== Drosophila melanogaster Cpr62Bb Cuticular protein 62Bb, isoform A ==

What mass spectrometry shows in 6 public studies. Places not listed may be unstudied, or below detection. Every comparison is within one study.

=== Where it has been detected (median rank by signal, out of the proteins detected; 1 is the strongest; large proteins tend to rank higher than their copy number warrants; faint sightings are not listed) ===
- female reproductive tract; #180 of 1700 (1 study)
- head; #780 of 5300 (3 studies, 510 to 870)
- whole body; #960 of 4900 (2 studies, 800 to 1100)

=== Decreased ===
- indirect flight muscles of adult Drosophila melanogaster; salm knockdown vs wild type: 2.4× (n=2)